Xenopus laevis cirbp-b, Cold-inducible RNA-binding protein B [Q9DED4]

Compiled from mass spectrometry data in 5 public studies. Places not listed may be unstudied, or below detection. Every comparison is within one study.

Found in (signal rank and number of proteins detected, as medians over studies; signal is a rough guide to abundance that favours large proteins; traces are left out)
oocytes — #86 of 5100 (1 study)
animal cap blastomeres — #110 of 740 (1 study)

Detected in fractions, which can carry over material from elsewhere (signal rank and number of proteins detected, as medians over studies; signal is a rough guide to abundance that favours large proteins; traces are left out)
egg extract, sucrose gradient fraction — #11 of 2000 (1 study)
egg extract, chromatin — #180 of 780 (2 studies, 74 to 290)